## Dihomo-linolenoylcholine

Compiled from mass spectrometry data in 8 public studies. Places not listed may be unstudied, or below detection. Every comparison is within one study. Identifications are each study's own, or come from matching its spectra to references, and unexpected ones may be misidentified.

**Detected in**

• blood plasma (Homo sapiens): 7 studies
• blood serum (Homo sapiens): 2 studies
• blood serum (Homo sapiens with Plasmodium falciparum): 1 study

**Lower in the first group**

• obesity without neuropathy vs lean controls [blood plasma of obese adults vs blood plasma of lean adults without neuropathy]: 2.6× (n=43)
• obese with neuropathy vs lean controls [blood plasma of obese adults vs blood plasma of lean adults without neuropathy]: 1.8× (n=43)
• during COVID-19 vs before COVID-19 diagnosis [plasma of patients with COVID-19]: 1.9× (n=86)